== Solanum lycopersicum LOC101244415 (Cysteine synthase) ==

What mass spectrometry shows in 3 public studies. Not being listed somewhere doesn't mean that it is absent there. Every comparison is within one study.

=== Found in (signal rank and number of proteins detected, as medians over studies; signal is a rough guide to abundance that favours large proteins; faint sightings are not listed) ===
- leaf	rank 420 of 2100 (1 study)
- stamen	rank 810 of 2100 (1 study)

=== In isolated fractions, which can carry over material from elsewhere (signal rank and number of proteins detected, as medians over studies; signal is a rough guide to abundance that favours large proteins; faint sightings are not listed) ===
- phloem exudate	rank 310 of 1900 (1 study)